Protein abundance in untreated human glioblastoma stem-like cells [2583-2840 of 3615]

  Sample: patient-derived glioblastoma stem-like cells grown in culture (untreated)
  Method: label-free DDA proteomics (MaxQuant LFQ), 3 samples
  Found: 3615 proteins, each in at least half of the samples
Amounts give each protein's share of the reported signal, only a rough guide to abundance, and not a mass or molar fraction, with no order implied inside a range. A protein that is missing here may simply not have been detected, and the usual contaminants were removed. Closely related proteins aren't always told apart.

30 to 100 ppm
gene,accession,description
AACS,Q86V21,Acetoacetyl-CoA synthetase
ABI1,Q8IZP0,Abl interactor 1
ABI2,Q9NYB9,Abl interactor 2
ACSF3,Q4G176,"Malonate--CoA ligase ACSF3, mitochondrial"
ACSL4,O60488,Long-chain-fatty-acid--CoA ligase 4
AKAP1,Q92667,"A-kinase anchor protein 1, mitochondrial"
ALDH4A1,P30038,"Delta-1-pyrroline-5-carboxylate dehydrogenase, mitochondrial"
ALG3,Q92685,"Dol-P-Man:Man(5)GlcNAc(2)-PP-Dol alpha-1,3-mannosyltransferase"
ALG6,Q9Y672,"Dolichyl pyrophosphate Man9GlcNAc2 alpha-1,3-glucosyltransferase"
ANAPC7,Q9UJX3,Anaphase-promoting complex subunit 7
ANKFY1,Q9P2R3,Rabankyrin-5
ANKS1A,Q92625,Ankyrin repeat and SAM domain-containing protein 1A
AP1S1,P61966,AP-1 complex subunit sigma-1A
AP3S1,Q92572,AP-3 complex subunit sigma-1
APPL1,Q9UKG1,DCC-interacting protein 13-alpha
ARHGEF10,O15013,Rho guanine nucleotide exchange factor 10
ARID1A,O14497,AT-rich interactive domain-containing protein 1A
ARIH1,Q9Y4X5,E3 ubiquitin-protein ligase ARIH1
ATAD2,Q6PL18,ATPase family AAA domain-containing protein 2
ATAT1,Q5SQI0,Alpha-tubulin N-acetyltransferase 1
ATRX,P46100,Transcriptional regulator ATRX
BCKDHA,P12694,"2-oxoisovalerate dehydrogenase subunit alpha, mitochondrial"
BRWD1,Q9NSI6,Bromodomain and WD repeat-containing protein 1
C2orf49,Q9BVC5,Ashwin
C6orf120,Q7Z4R8,UPF0669 protein C6orf120
C9orf78,Q9NZ63,Splicing factor C9orf78
CD2AP,Q9Y5K6,CD2-associated protein
CDC45,O75419,Cell division control protein 45 homolog
CDK9,P50750,Cyclin-dependent kinase 9
CEP170,Q5SW79,Centrosomal protein of 170 kDa
CEP41,Q9BYV8,Centrosomal protein of 41 kDa
CGGBP1,Q9UFW8,CGG triplet repeat-binding protein 1
CHAMP1,Q96JM3,Chromosome alignment-maintaining phosphoprotein 1
CHMP1A,Q9HD42,Charged multivesicular body protein 1a
CHMP4A,Q9BY43,Charged multivesicular body protein 4a
CMC1,Q7Z7K0,COX assembly mitochondrial protein homolog
CMTR1,Q8N1G2,Cap-specific mRNA (nucleoside-2'-O-)-methyltransferase 1
CNOT7,Q9UIV1,CCR4-NOT transcription complex subunit 7
COA7,Q96BR5,Cytochrome c oxidase assembly factor 7
COQ9,O75208,"Ubiquinone biosynthesis protein COQ9, mitochondrial"
CPSF2,Q9P2I0,Cleavage and polyadenylation specificity factor subunit 2
CRTAP,O75718,Cartilage-associated protein
CSNK1E,P49674,Casein kinase I isoform epsilon
CTCF,P49711,Transcriptional repressor CTCF
CUL3,Q13618,Cullin-3
CUL4B,Q13620,Cullin-4B
DAP,P51397,Death-associated protein 1
DCAF13,Q9NV06,DDB1- and CUL4-associated factor 13
DCTN6,O00399,Dynactin subunit 6
DCUN1D1,Q96GG9,DCN1-like protein 1
DDI2,Q5TDH0,Protein DDI1 homolog 2
DHX38,Q92620,Pre-mRNA-splicing factor ATP-dependent RNA helicase PRP16
DNAJC3,Q13217,DnaJ homolog subfamily C member 3
DNPEP,Q9ULA0,Aspartyl aminopeptidase
DOCK9,Q9BZ29,Dedicator of cytokinesis protein 9
DPF2,Q92785,Zinc finger protein ubi-d4
DVL2,O14641,Segment polarity protein dishevelled homolog DVL-2
ECD,O95905,Protein ecdysoneless homolog
ECPAS,Q5VYK3,Proteasome adapter and scaffold protein ECM29
EHD4,Q9H223,EH domain-containing protein 4
EIF1B,O60739,Eukaryotic translation initiation factor 1b
EIF2B5,Q13144,Translation initiation factor eIF2B subunit epsilon
ELOA,Q14241,Elongin-A
EMC8,O43402,ER membrane protein complex subunit 8
EMG1,Q92979,Ribosomal RNA small subunit methyltransferase NEP1
ENPP6,Q6UWR7,Glycerophosphocholine cholinephosphodiesterase ENPP6
ERAL1,O75616,"GTPase Era, mitochondrial"
ESF1,Q9H501,ESF1 homolog
EXOC5,O00471,Exocyst complex component 5
FAH,P16930,Fumarylacetoacetase
FAM107B,Q9H098,Protein FAM107B
FKBP8,Q14318,Peptidyl-prolyl cis-trans isomerase FKBP8
FRYL,O94915,Protein furry homolog-like
GFM2,Q969S9,"Ribosome-releasing factor 2, mitochondrial"
GIPC1,O14908,PDZ domain-containing protein GIPC1
GLYR1,Q49A26,Cytokine-like nuclear factor N-PAC
GNG10,P50151,Guanine nucleotide-binding protein G(I)/G(S)/G(O) subunit gamma-10
GOPC,Q9HD26,Golgi-associated PDZ and coiled-coil motif-containing protein
GTF2E2,P29084,Transcription initiation factor IIE subunit beta
GTF2F2,P13984,General transcription factor IIF subunit 2
GTF3C4,Q9UKN8,General transcription factor 3C polypeptide 4
HAGH,Q16775,"Hydroxyacylglutathione hydrolase, mitochondrial"
HAUS8,Q9BT25,HAUS augmin-like complex subunit 8
HAX1,O00165,HCLS1-associated protein X-1
HDAC1,Q13547,Histone deacetylase 1
HDGFL3,Q9Y3E1,Hepatoma-derived growth factor-related protein 3
HERC2,O95714,E3 ubiquitin-protein ligase HERC2
HEXIM1,O94992,Protein HEXIM1
HMG20A,Q9NP66,High mobility group protein 20A
HOOK3,Q86VS8,Protein Hook homolog 3
HSCB,Q8IWL3,Iron-sulfur cluster co-chaperone protein HscB
HSD17B11,Q8NBQ5,Estradiol 17-beta-dehydrogenase 11
HSD17B7,P56937,3-keto-steroid reductase/17-beta-hydroxysteroid dehydrogenase 7
HSDL1,Q3SXM5,Inactive hydroxysteroid dehydrogenase-like protein 1
HSPBP1,Q9NZL4,Hsp70-binding protein 1
IGBP1,P78318,Immunoglobulin-binding protein 1
IMP3,Q9NV31,U3 small nucleolar ribonucleoprotein protein IMP3
IMP4,Q96G21,U3 small nucleolar ribonucleoprotein protein IMP4
IRF2BPL,Q9H1B7,Probable E3 ubiquitin-protein ligase IRF2BPL
KANK1,Q14678,KN motif and ankyrin repeat domain-containing protein 1
KIF23,Q02241,Kinesin-like protein KIF23
KIF3A,Q9Y496,Kinesin-like protein KIF3A
LDAH,Q9H6V9,Lipid droplet-associated hydrolase
LEMD2,Q8NC56,LEM domain-containing protein 2
LEMD3,Q9Y2U8,Inner nuclear membrane protein Man1
LIG3,P49916,DNA ligase 3
LIN7C/LIN7A,Q9NUP9,Protein lin-7 homolog C
LLGL1/LLGL2,Q15334,Lethal(2) giant larvae protein homolog 1
LLPH,Q9BRT6,Protein LLP homolog
LMF2,Q9BU23,Lipase maturation factor 2
LPCAT1,Q8NF37,Lysophosphatidylcholine acyltransferase 1
MAD1L1,Q9Y6D9,Mitotic spindle assembly checkpoint protein MAD1
MAGT1,Q9H0U3,Dolichyl-diphosphooligosaccharide--protein glycosyltransferase subunit MAGT1
MAP2K1,Q02750,Dual specificity mitogen-activated protein kinase kinase 1
MAP4K5,Q9Y4K4,Mitogen-activated protein kinase kinase kinase kinase 5
MAPK14,Q16539,Mitogen-activated protein kinase 14
MAVS,Q7Z434,Mitochondrial antiviral-signaling protein
MCCC1,Q96RQ3,"Methylcrotonoyl-CoA carboxylase subunit alpha, mitochondrial"
MIA3,Q5JRA6,Transport and Golgi organization protein 1 homolog
MICAL1,Q8TDZ2,[F-actin]-monooxygenase MICAL1
MMAB,Q96EY8,Corrinoid adenosyltransferase MMAB
MOV10,Q9HCE1,Helicase MOV-10
MRPL16,Q9NX20,Large ribosomal subunit protein uL16m
MRPL21,Q7Z2W9,Large ribosomal subunit protein bL21m
MRPS18C,Q9Y3D5,Small ribosomal subunit protein bS18m
MRPS2,Q9Y399,Small ribosomal subunit protein uS2m
MSH3,P20585,DNA mismatch repair protein Msh3
MSI1,O43347,RNA-binding protein Musashi homolog 1
MTCH1,A0A8Q3SHJ3,Mitochondrial carrier homolog 1
MVB12A,Q96EY5,Multivesicular body subunit 12A
NAA25,Q14CX7,"N-alpha-acetyltransferase 25, NatB auxiliary subunit"
NARS2,Q96I59,Asparaginyl-tRNA synthetase
NCOA2,Q15596,Nuclear receptor coactivator 2
NDRG1,Q92597,Protein NDRG1
NDUFA12,Q9UI09,NADH dehydrogenase [ubiquinone] 1 alpha subcomplex subunit 12
NDUFB3,O43676,NADH dehydrogenase [ubiquinone] 1 beta subcomplex subunit 3
NECAP2,Q9NVZ3,Adaptin ear-binding coat-associated protein 2
NELFB,Q8WX92,Negative elongation factor B
NEU4,Q8WWR8,Sialidase-4
NFS1,Q9Y697,Cysteine desulfurase
NOC3L,Q8WTT2,Nucleolar complex protein 3 homolog
NOL7,Q9UMY1,U3 small nucleolar RNA-associated protein NOL7
NOP10,Q9NPE3,H/ACA ribonucleoprotein complex subunit 3
NR0B1,P51843,Nuclear receptor subfamily 0 group B member 1
NRDC,O43847,Nardilysin
NSMCE2,Q96MF7,E3 SUMO-protein ligase NSE2
NT5C,Q8TCD5,"5'(3')-deoxyribonucleotidase, cytosolic type"
NT5C2,P49902,Cytosolic purine 5'-nucleotidase
NUBP1,P53384,Cytosolic Fe-S cluster assembly factor NUBP1
NUDCD1,Q96RS6,NudC domain-containing protein 1
NUDT16,Q96DE0,U8 snoRNA-decapping enzyme
PACC1,Q9H813,Proton-activated chloride channel
PAF1,Q8N7H5,RNA polymerase II-associated factor 1 homolog
PALM,O75781,Paralemmin-1
PAXBP1,Q9Y5B6,PAX3- and PAX7-binding protein 1
PCBD1/PCBD2,P61457,Pterin-4-alpha-carbinolamine dehydratase
PCYOX1L,Q8NBM8,Prenylcysteine oxidase 1-like
PEX19,P40855,Peroxisomal biogenesis factor 19
PHIP,Q8WWQ0,PH-interacting protein
PITHD1,Q9GZP4,PITH domain-containing protein 1
PKN2,Q16513,Serine/threonine-protein kinase N2
POLA1,P09884,DNA polymerase alpha catalytic subunit
POLR1A,O95602,DNA-directed RNA polymerase I subunit RPA1
POU3F2,P20265,"POU domain, class 3, transcription factor 2"
PPIL2,Q13356,RING-type E3 ubiquitin-protein ligase PPIL2
PPM1F,P49593,Protein phosphatase 1F
PPOX,P50336,Protoporphyrinogen oxidase
PPP1R10,Q96QC0,Serine/threonine-protein phosphatase 1 regulatory subunit 10
PPP1R2/PPP1R2B,P41236,Protein phosphatase inhibitor 2
PRKCD,Q05655,Protein kinase C delta type
PRMT3,O60678,Protein arginine N-methyltransferase 3
PRR14L,Q5THK1,Protein PRR14L
PRR36,Q9H6K5,Proline-rich protein 36
PSMD5,Q16401,26S proteasome non-ATPase regulatory subunit 5
PTGR2,Q8N8N7,Prostaglandin reductase 2
RAB18,Q9NP72,Ras-related protein Rab-18
RAB24,Q969Q5,Ras-related protein Rab-24
RAB31/RAB22A,Q13636,Ras-related protein Rab-31
RAB3GAP2,Q9H2M9,Rab3 GTPase-activating protein non-catalytic subunit
RABEP1,Q15276,Rab GTPase-binding effector protein 1
RABGAP1,Q9Y3P9,Rab GTPase-activating protein 1
RABL6,Q3YEC7,Rab-like protein 6
RACGAP1,Q9H0H5,Rac GTPase-activating protein 1
RBBP9,O75884,Serine hydrolase RBBP9
RBM17,Q96I25,Splicing factor 45
RBM27,Q9P2N5,RNA-binding protein 27
RBM5,P52756,RNA-binding protein 5
RCOR1,Q9UKL0,REST corepressor 1
REXO2,Q9Y3B8,"Oligoribonuclease, mitochondrial"
RHOG,P84095,Rho-related GTP-binding protein RhoG
RNASEH2B,Q5TBB1,Ribonuclease H2 subunit B
RPRD2,Q5VT52,Regulation of nuclear pre-mRNA domain-containing protein 2
RRP12,Q5JTH9,RRP12-like protein
RRP7A,Q9Y3A4,Ribosomal RNA-processing protein 7 homolog A
RTF1,Q92541,RNA polymerase-associated protein RTF1 homolog
SAAL1,Q96ER3,Protein SAAL1
SCAMP2,O15127,Secretory carrier-associated membrane protein 2
SCO2,O43819,"Protein SCO2 homolog, mitochondrial"
SCYL1,Q96KG9,N-terminal kinase-like protein
SDF2L1,Q9HCN8,Stromal cell-derived factor 2-like protein 1
SDHC,Q99643,"Succinate dehydrogenase cytochrome b560 subunit, mitochondrial"
SEC24A,O95486,Protein transport protein Sec24A
SEC24D,O94855,Protein transport protein Sec24D
SEPTIN5,Q99719,Septin-5
SH3PXD2B,A1X283,SH3 and PX domain-containing protein 2B
SKIC2,Q15477,Superkiller complex protein 2
SLC25A24,Q6NUK1,Mitochondrial adenyl nucleotide antiporter SLC25A24
SLC35B2,Q8TB61,Adenosine 3'-phospho 5'-phosphosulfate transporter 1
SLC4A7,C9JRP1,Anion exchange protein
SMPD4,Q9NXE4,Sphingomyelin phosphodiesterase 4
SNX18,Q96RF0,Sorting nexin-18
STAT3,P40763,Signal transducer and activator of transcription 3
STK39,Q9UEW8,STE20/SPS1-related proline-alanine-rich protein kinase
STX7,O15400,Syntaxin-7
SUGP2,Q8IX01,SURP and G-patch domain-containing protein 2
SYNJ1,J3KPK1,Synaptojanin-1
TAB1,Q15750,TGF-beta-activated kinase 1 and MAP3K7-binding protein 1
TAP2,Q03519,Antigen peptide transporter 2
TFCP2,Q12800,Alpha-globin transcription factor CP2
TFDP1,Q14186,Transcription factor Dp-1
THEM6,Q8WUY1,Protein THEM6
THYN1,Q9P016,Thymocyte nuclear protein 1
TJP1,Q07157,Tight junction protein 1
TMBIM6,P55061,Bax inhibitor 1
TMEM126A,Q9H061,Transmembrane protein 126A
TMEM263,Q8WUH6,Transmembrane protein 263
TMLHE,Q9NVH6,"Trimethyllysine dioxygenase, mitochondrial"
TMOD3,Q9NYL9,Tropomodulin-3
TMUB1,Q9BVT8,Transmembrane and ubiquitin-like domain-containing protein 1
TMX3,Q96JJ7,Protein disulfide-isomerase TMX3
TNS2,Q63HR2,Tensin-2
TP53BP1,Q12888,TP53-binding protein 1
TP53RK,Q96S44,EKC/KEOPS complex subunit TP53RK
TRIM33,Q9UPN9,E3 ubiquitin-protein ligase TRIM33
TRIM9,Q9C026,E3 ubiquitin-protein ligase TRIM9
TRIO,O75962,Triple functional domain protein
TRIP4,Q15650,Activating signal cointegrator 1
TTC9C,Q8N5M4,Tetratricopeptide repeat protein 9C
TUBGCP3,Q96CW5,Gamma-tubulin complex component 3
TXNDC12,O95881,Thioredoxin domain-containing protein 12
UAP1,Q16222,UDP-N-acetylhexosamine pyrophosphorylase
UBA5,Q9GZZ9,Ubiquitin-like modifier-activating enzyme 5
UBE2R2,Q712K3,Ubiquitin-conjugating enzyme E2 R2
UBQLN4,Q9NRR5,Ubiquilin-4
UBR5,O95071,E3 ubiquitin-protein ligase UBR5
UFSP2,Q9NUQ7,Ufm1-specific protease 2
UNC45A,Q9H3U1,Protein unc-45 homolog A
UNK,Q9C0B0,RING finger protein unkempt homolog
USE1,Q9NZ43,Vesicle transport protein USE1
UTP14A,Q9BVJ6,U3 small nucleolar RNA-associated protein 14 homolog A
VASP,P50552,Vasodilator-stimulated phosphoprotein
VIRMA,Q69YN4,Protein virilizer homolog
WASH3P/WASH2P/WASHC1,C4AMC7,Putative WAS protein family homolog 3
XPNPEP3,Q9NQH7,Xaa-Pro aminopeptidase 3
XRCC4,Q13426,DNA repair protein XRCC4
ZFPL1,O95159,Zinc finger protein-like 1
ZFR,Q96KR1,Zinc finger RNA-binding protein
ZNF512,Q96ME7,Zinc finger protein 512